== Protein composition of roots and hypocotyls of unflooded soybean seedlings (cultivar Enrei) (1 to 249 of 5491) ==

Roots, with the hypocotyl attached, were taken from 4-day-old seedlings of the Japanese soybean cultivar Enrei grown in silica sand without flooding. These plants are the wild-type reference in a study of a flooding-tolerant mutant line. The mutant line was derived from gamma-irradiated Enrei and crossed back to Enrei.

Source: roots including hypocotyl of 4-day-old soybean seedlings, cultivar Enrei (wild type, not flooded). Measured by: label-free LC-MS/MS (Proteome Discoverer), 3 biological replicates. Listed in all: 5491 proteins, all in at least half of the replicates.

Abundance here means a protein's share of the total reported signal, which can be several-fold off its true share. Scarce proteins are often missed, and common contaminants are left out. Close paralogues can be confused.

Gene,Accession,Protein,Abundance (%)
LOXB1,B3TDK7,Lipoxygenase,4.1
LOX1.4,P24095,Seed linoleate 9S-lipoxygenase,2.6
VSPB,P10743,Stem 31 kDa glycoprotein,2
LOC547643,Q71EW8,5-methyltetrahydropteroyltriglutamate--homocysteine S-methyltransferase,1.9
Ti-b,Q39899,Kunitz trypsin inhibitor,1.6
B3TDK4,B3TDK4,Lipoxygenase,1.3
GLYMA_17G019300,I1MRA7,Amine oxidase,0.92
LOC100777767,A0A0R4J626,Uncharacterized protein,0.87
GLYMA_04G193500,A0A0R0KA84,Glyceraldehyde-3-phosphate dehydrogenase,0.84
LOC100804251,I1KU21,Tr-type G domain-containing protein,0.84
GLYMA_07G014500,C6TGX7,Stem 28 kDa glycoprotein,0.83
LOC100789705,I1NFS4,ATP synthase subunit beta,0.78
LOC100798849,I1N8P5,Tubulin beta chain,0.76
GLYMA_17G045800,K7MJY8,Sucrose synthase,0.71
Lx3,B3TDK6,Lipoxygenase,0.67
LOC100807416,I1M6E1,HATPase_c domain-containing protein,0.63
LOC100786939,I1KS65,Adenosylhomocysteinase,0.6
LOC100783037,A0A0R0GFB2,Beta-glucosidase,0.58
LOC100815417,A0A0R4J3C9,Serine hydroxymethyltransferase,0.57
LOC547931,Q42795,Beta-amylase,0.56
Mdh1,Q9SPB8,Malate dehydrogenase,0.47
BADH1,B0M1A6,Betaine aldehyde dehydrogenase,0.47
LOC100811402,H2D5S3,Malate dehydrogenase,0.46
LOC100782096,I1K5Y5,Malic enzyme,0.45
apx2,Q76LA6,L-ascorbate peroxidase,0.44
C6T898,C6T898,Tubulin alpha chain,0.44
GLYMA_13G347800,I1M599,Lipoxygenase,0.43
Q38IW8,Q38IW8,Triosephosphate isomerase,0.41
LOC100790112,I1MBR7,UTP--glucose-1-phosphate uridylyltransferase,0.4
GLYMA_19G190900,I1NAI7,Phosphopyruvate hydratase,0.4
ATPA,Q01915,"ATP synthase subunit alpha, mitochondrial",0.4
LOC100807341,C6T7Y1,Actin,0.4
C6SXS9,C6SXS9,Dehydroascorbate reductase,0.37
GLYMA_14G189400,I1MB71,Fructose-bisphosphate aldolase,0.36
Gm,I7FST9,Protein disulfide-isomerase,0.35
LOC100814192,I1M561,PfkB domain-containing protein,0.32
LOC100789942,I1MJN2,ADP/ATP translocase,0.32
GLYMA_14G176900,A0A0R0GRY6,14_3_3 domain-containing protein,0.31
LOC100794734,I1L6W0,"Phosphoglycerate mutase (2,3-diphosphoglycerate-independent)",0.3
LOX2,I1M596,Lipoxygenase,0.3
LOC100791603,I1JPP3,Cell division cycle protein 48 homolog,0.29
LOC100820546,I1NHW4,"Chaperonin CPN60-2, mitochondrial",0.29
LOC100806761,I1L1U2,Sucrose synthase,0.29
GLYMA_08G165400,A0A0R0IRH4,Phosphoglycerate kinase,0.28
ALDH7B2,I1MHG6,Aldedh domain-containing protein,0.28
Q03773,Q03773,"Glucan endo-1,3-beta-glucosidase",0.28
LOC100779764,I1LZ03,Ribos_L4_asso_C domain-containing protein,0.27
LOC100818028,A0A0R4J2U8,Transketolase,0.27
LOC100801918,A0A0R0JL19,Alcohol dehydrogenase 1,0.27
LOC547838,I1KPN3,Uncharacterized protein,0.27
LOC100785429,A0A0R0ESZ8,Elongation factor 1-alpha,0.27
LOC100786617,I1JIA0,Clathrin heavy chain,0.26
LOC100781525,I1JT28,Tubulin beta chain,0.26
LOC100802789,I1K5M9,"Phosphoglucomutase (alpha-D-glucose-1,6-bisphosphate-dependent)",0.26
LOC100796117,I1J4J6,Malic enzyme,0.25
GLYMA_15G218900,A0A0R0GE22,Bet_v_1 domain-containing protein,0.25
GLYMA_07G020000,I1KGP0,Ribosomal protein L30 ferredoxin-like fold domain-containing protein,0.25
LOC100787058,I1K2I1,Tubulin alpha chain,0.24
GAD,A8C8H3,Glutamate decarboxylase,0.24
Q39839,Q39839,Nucleoside diphosphate kinase 1,0.24
LOC100788017,I1J637,UDP-arabinopyranose mutase,0.24
GLYMA_13G293500,A0A0R0GWM0,FAS1 domain-containing protein,0.24
LOC100788218,I1L1K7,RNA helicase,0.23
LOC100803962,I1N4I6,UDP-glucose 6-dehydrogenase,0.22
LOC100787994,I1MHR0,S-adenosylmethionine synthase,0.22
EF1Bgamma2,I1LTA4,EF1Bgamma class glutathione S-transferase,0.22
LOC548082,Q9FUK4,Glutamine synthetase,0.21
LOC100795933,I1KTX8,Phosphoglycerate kinase,0.21
GLYMA_12G161300,A0A0R0HIN8,Phosphoenolpyruvate carboxylase,0.21
KTI-3,B1ACD3,Putative Kunitz trypsin protease inhibitor,0.21
LOC100794803,I1LU53,Aconitate hydratase,0.21
LOC100779976,I1MC31,HATPase_c domain-containing protein,0.21
GLYMA_20G167600,A0A0R0EC54,40S ribosomal protein S18,0.21
LOC100805318,A0A0R0FJR0,40S ribosomal protein SA,0.2
LOC100809096,I1JDH6,S5 DRBM domain-containing protein,0.2
LOC100795412,C6TCA1,Peroxidase,0.2
rbcL,P27066,Ribulose bisphosphate carboxylase large chain,0.2
GLYMA_08G211700,A0A0R0IQ92,Phospholipase D,0.2
LOC100811336,A0A0R4J581,40S ribosomal protein S4,0.19
LOC100819937,I1MVN5,Peroxidase,0.19
GLYMA_14G211000,A0A0R0GQK7,Isocitrate dehydrogenase,0.19
GLYMA_13G144800,I1LZ92,Adenosine kinase,0.18
LOC100800659,I1LWR4,"Alpha-1,4 glucan phosphorylase",0.18
LOC100782073,I1JZE2,Methylenetetrahydrofolate reductase,0.18
apx1,Q76LA8,L-ascorbate peroxidase,0.18
GLYMA_08G224400,I1KVU0,V-ATPase 69 kDa subunit,0.18
LOC100806786,I1LDE9,50S ribosomal protein L3,0.18
LOC100778205,C6TJD3,WD_REPEATS_REGION domain-containing protein,0.18
EU4,I1K3K3,Urease,0.17
LOC100795745,I1MGE7,ATP citrate synthase,0.17
LOC100306021,C6SXM4,ADP-ribosylation factor,0.17
LOC100792883,K7LSM2,Uncharacterized protein,0.17
LOC100789420,I1KSR6,Cupin type-1 domain-containing protein,0.17
LOC100799921,I1LUL9,Ketol-acid reductoisomerase,0.17
LOC100806281,A0A0R4J4L1,Epimerase domain-containing protein,0.17
LOC100787686,I1JGP8,CYTOSOL_AP domain-containing protein,0.17
GLYMA_04G080700,I1JUS6,Aspartate aminotransferase,0.16
LOC100799605,I1M665,FAS1 domain-containing protein,0.16
LOC100814088,I1L655,Vacuolar proton pump subunit B,0.16
LOC100819369,I1MJ28,"RuBisCO large subunit-binding protein subunit beta, chloroplastic",0.16
LOC100778196,I1MCN3,Ig-like domain-containing protein,0.16
LOC100527579,C6T4R9,Ubiquitin,0.16
GLYMA_05G167800,I1K489,Guanosine nucleotide diphosphate dissociation inhibitor,0.16
LOC100499625,I1J8H1,Aconitate hydratase,0.16
OAS-TL1,C6TMX6,Cysteine synthase,0.15
LOC100796103,I1KWM7,"6-phosphogluconate dehydrogenase, decarboxylating",0.15
GLYMA_16G043500,A0A368UGT8,Apyrase,0.15
LOC100500084,A0A0R0HR30,Pyr_redox_2 domain-containing protein,0.15
GLYMA_08G200000,I1KV09,Acid phosphatase,0.15
GLYMA_05G052300,B6CBQ9,Ribosomal protein S13,0.15
GLYMA_14G195000,I1MBC5,Asparagine synthetase [glutamine-hydrolyzing],0.15
LOC100789000,I1JY56,Actin,0.15
PM34,Q9LLQ6,Seed maturation protein PM34,0.15
ELF1B,C6T034,EF1_GNE domain-containing protein,0.15
G3E7M5,G3E7M5,Putative rubisco subunit binding-protein alpha subunit,0.15
LOC100802766,I1JXS8,Ribonuclease,0.15
LOC100499848,C6SXD0,Bet_v_1 domain-containing protein,0.14
LOC100820325,I1LBH6,Benzyl alcohol O-benzoyltransferase,0.14
LOC100777482,C6TGA6,60S acidic ribosomal protein P0,0.14
C6T193,C6T193,S4 RNA-binding domain-containing protein,0.14
RBCS,C6SVL2,Ribulose bisphosphate carboxylase small chain,0.14
LOC100794318,I1M4G0,Carboxypeptidase,0.14
GLYMA_03G028000,A0A368UIC9,arginase,0.14
ANNEXIN,G3E7M9,Annexin,0.14
LOC100813273,C6TI64,40S ribosomal protein S3a,0.14
LEA-1,C6TLT7,Late-embryogenesis abundant protein 1,0.14
GLYMA_02G222400,I1JH86,Fructose-bisphosphate aldolase,0.13
GLYMA_13G267900,A0A0R0GUI6,Uncharacterized protein,0.13
LOC100499737,A0A0R0I0B9,KH type-2 domain-containing protein,0.13
LOC100807342,C6TD56,Glyceraldehyde-3-phosphate dehydrogenase,0.13
LOC100777078,I1LS70,26S proteasome non-ATPase regulatory subunit 2 homolog,0.13
LOC100803239,I1JFW6,Ribosomal_S7 domain-containing protein,0.13
LOC100811084,I1JPW5,Phosphopyruvate hydratase,0.13
LOC100802045,K7MZJ0,Sucrose synthase,0.13
LOC100807267,I1KZJ0,Transaldolase,0.13
GmCHR5,I1N520,Chalcone reductase,0.13
LOC100812768,G9I8U0,Inositol methyltransferase,0.13
GLYMA_09G044200,C6T0D4,TCTP domain-containing protein,0.13
GLYMA_12G064000,I1LQR4,Uncharacterized protein,0.13
ALDH2B8,I1N1F9,Aldedh domain-containing protein,0.12
LOC100801379,A0A0R0JJA1,GTP-binding nuclear protein,0.12
CHI1A,Q93XE6,Chalcone--flavanone isomerase 1A,0.12
GLYMA_13G199800,A0A0R0GZF0,Annexin,0.12
P26690,P26690,NAD(P)H-dependent 6'-deoxychalcone synthase,0.12
BADH2,B0M1A5,Betaine aldehyde dehydrogenase,0.12
LOC100809668,C6TIQ5,PKS_ER domain-containing protein,0.12
GLYMA_15G095300,A0A0R0FZ23,40S ribosomal protein S14,0.12
LOC100784434,I1M5T2,Phospholipase D,0.12
LOC100798235,I1MPM3,Tripeptidyl-peptidase II,0.12
C6TB70,C6TB70,Peroxiredoxin,0.12
LOC100800863,I1KKN7,Pyrophosphate--fructose 6-phosphate 1-phosphotransferase subunit alpha,0.12
LOC100527742,C6K8D0,Trypsin inhibitor 26 kDa isoform,0.12
GLYMA_07G006900,A0A0R0IYE6,Lipoxygenase,0.12
H4,Q43453,G.max mRNA from stress-induced gene (H4),0.12
GLYMA_11G146300,A0A0R0HHB6,60S ribosomal protein L12,0.12
LOC100789362,I1LQ46,Coatomer subunit gamma,0.11
CYP2,A0A0R0H9T5,Peptidyl-prolyl cis-trans isomerase 2,0.11
C6SXH6,C6SXH6,Eukaryotic translation initiation factor 5A,0.11
LOC100809384,A0A0R0J965,Uncharacterized protein,0.11
LOC100800698,I1MJU7,"Stromal 70 kDa heat shock-related protein, chloroplastic",0.11
GLYMA_15G038100,A0A0R0G6T3,Triose-phosphate isomerase,0.11
C6TEN8,C6TEN8,Folate gamma-glutamyl hydrolase,0.11
C6SVY4,C6SVY4,Uncharacterized protein,0.11
LOC547523,O81413,Ferric leghemoglobin reductase-2,0.11
LOC100816898,I1J752,Tubulin beta chain,0.11
GLYMA_05G209200,A0A0R0K5H8,Puromycin-sensitive aminopeptidase,0.11
LOC100786978,I1JDR2,Transket_pyr domain-containing protein,0.11
C6TGZ9,C6TGZ9,Actin,0.11
LOC100778658,A0A0R0K6S7,Acetyl-CoA carboxylase,0.11
LOC100795875,I1LPN7,Uncharacterized protein,0.11
GLYMA_06G317400,A0A0R0JNS2,60S ribosomal protein L11,0.11
LOC100793494,I1JD52,CCT-theta,0.1
GLYMA_08G150400,A0A368UJ31,Beta-glucosidase,0.1
GLYMA_17G186600,A0A0R0FER5,Elongation factor 1-alpha,0.1
LOC100799487,I1MUX8,Beta-fructofuranosidase,0.1
LOC100794780,I1LKU1,CCT-beta,0.1
LOC100819843,C6TKZ2,NAD(P)-bd_dom domain-containing protein,0.1
LOC100805702,I1MXL3,Cysteine proteinase,0.1
LOC100127411,A7XZJ7,Profilin,0.1
LOC100788703,I1KNJ0,Uncharacterized protein,0.1
LOC100776541,I1JWK3,5-methyltetrahydropteroyltriglutamate--homocysteine S-methyltransferase,0.1
AlaAT1,A8IKE1,Alanine aminotransferase 1,0.1
LOC100794066,I1LM73,UTP--glucose-1-phosphate uridylyltransferase,0.1
LOC100780377,I1L4U3,Peptidase_M3 domain-containing protein,0.1
GLYMA_19G114500,A0A0R4J5Z8,5-methyltetrahydropteroyltriglutamate--homocysteine S-methyltransferase,0.1
LOC100803358,B3TDK9,Lipoxygenase,0.1
LOC100785668,I1M3C1,Ribosomal_L18_c domain-containing protein,0.099
LOC100816984,C6TAX7,Dehydrin,0.099
C6SY19,C6SY19,S10_plectin domain-containing protein,0.098
LOC100782355,I1J937,Uncharacterized protein,0.097
GLYMA_09G192800,A0A0R0IAF2,Glutaredoxin-dependent peroxiredoxin,0.097
LOC100305687,I1KVL0,40S ribosomal protein S12,0.097
GLYMA_12G039900,A0A0R0H141,Nascent polypeptide-associated complex subunit beta,0.097
GLYMA_11G098700,A0A0R0HEL8,Peptidyl-prolyl cis-trans isomerase,0.096
HSP90-1,D6C4Z9,HSP90-1,0.096
LOC100817464,A0A0R4J2P7,Thioredoxin domain-containing protein,0.095
C6T0C7,C6T0C7,Uncharacterized protein,0.095
GLYMA_05G000700,A0A0R0JW56,Pyruvate kinase,0.095
LOC100777196,A0A0R4J2Q7,Ribosomal_L16 domain-containing protein,0.094
LOC100811209,K7MIV6,Uncharacterized protein,0.094
LOC100802271,I1LZE1,Pyruvate kinase,0.094
GLYMA_12G182800,I1LTT3,Uncharacterized protein,0.094
GLYMA_19G232100,A0A0R0F137,Ribosomal_L18e/L15P domain-containing protein,0.093
C6T5K7,C6T5K7,Ribosomal_L2_C domain-containing protein,0.093
LOC100797606,I1N5S0,"Formate dehydrogenase, mitochondrial",0.092
GLYMA_04G226900,I1JYG3,Large ribosomal subunit protein uL6 alpha-beta domain-containing protein,0.091
LOC100812952,A0A0R4J574,Serine hydroxymethyltransferase,0.09
LOC100784112,I1MM08,Malic enzyme,0.09
LOC100811946,I1N5D5,T-complex protein 1 subunit zeta,0.09
LOC100808580,A0A0R0F3S5,Ribosomal protein,0.088
GLYMA_06G005100,A0A0R0JF58,Peptidyl-prolyl cis-trans isomerase,0.087
LOC100802732,I1LEQ8,Fructose-bisphosphate aldolase,0.085
atpB,Q2PMV0,"ATP synthase subunit beta, chloroplastic",0.085
LOC100798079,I1L4J2,3-hydroxyacyl-CoA dehydrogenase,0.085
LOC100796147,C6TGU2,Proteasome subunit alpha type,0.084
LOC100792750,I1M6K6,Glycerophosphodiester phosphodiesterase,0.084
GLYMA_09G004300,I1KZT2,Lactoylglutathione lyase,0.084
C6SY42,C6SY42,EF1_GNE domain-containing protein,0.084
LOC100777553,I1N1W7,mitochondrial processing peptidase,0.084
LOC100814039,I1ME25,"Heat shock 70 kDa protein, mitochondrial",0.083
C6SYZ4,C6SYZ4,60S ribosomal protein L13,0.082
GLYMA_16G073600,I1MLW9,PKS_ER domain-containing protein,0.082
TENA_E,Q9SWB6,Probable bifunctional TENA-E protein,0.082
LOC100819264,I1LEI9,D-3-phosphoglycerate dehydrogenase,0.082
LOC100804924,I1M4K9,Protein disulfide-isomerase,0.082
C6SW17,C6SW17,40S ribosomal protein S25,0.081
LOC100777627,A0A0R0JI98,EF1_GNE domain-containing protein,0.08
C6T514,C6T514,40S ribosomal protein S8,0.08
GLYMA_02G014000,A0A368UIF4,Protein disulfide-isomerase,0.08
CAT5,B0M1A4,Catalase,0.079
GSTU30,I1KK66,glutathione transferase,0.079
GLYMA_09G010000,I1KZY9,Fumarylacetoacetase,0.078
LOC100305936,C6SX86,Ribosomal_L18e/L15P domain-containing protein,0.078
LOC100804119,C6TJT0,DUF642 domain-containing protein,0.078
GLYMA_14G044100,I1M7C7,Ribosomal_S10 domain-containing protein,0.077
LOC100812117,I1JE09,40S ribosomal protein S16,0.077
GLYMA_07G214700,I1KM16,caffeoyl-CoA O-methyltransferase,0.077
LOC100804429,I1MFL2,Pyrophosphate--fructose 6-phosphate 1-phosphotransferase subunit beta,0.077
LOC100802469,I1KG56,Coatomer subunit beta,0.076
LOC100799108,C6TH59,Proteasome subunit alpha type,0.076
LOC100794235,I1MYB0,Methanethiol oxidase,0.076
LOC100819609,A0A0R0KWB3,60S ribosomal protein L7a,0.076
LOC100801791,I1J6Z7,Aldo_ket_red domain-containing protein,0.076
LOC100810595,A0A0R0K6C1,Calnexin homolog,0.075
LOC100777928,I1N4A7,Uncharacterized protein,0.074
GLYMA_20G024800,A0A0R4J631,Pyruvate kinase,0.074
LOC100305587,C6SVR8,40S ribosomal protein S19,0.074
LOC100791502,A0A0R0IYY7,Flavonoid 3'-monooxygenase,0.074
LOC100776777,A0A0R0GDY6,Acetyl-CoA C-acetyltransferase,0.074

Lipoxygenases lead the list, followed by the stem 31 kDa vegetative storage glycoprotein, methionine synthase and Kunitz trypsin inhibitor. All of these are abundant in young soybean tissues. Glycolytic enzymes, sucrose synthase, tubulins and mitochondrial ATP synthase subunits fill much of the rest of the top, and alcohol dehydrogenase 1 is already detectable without flooding.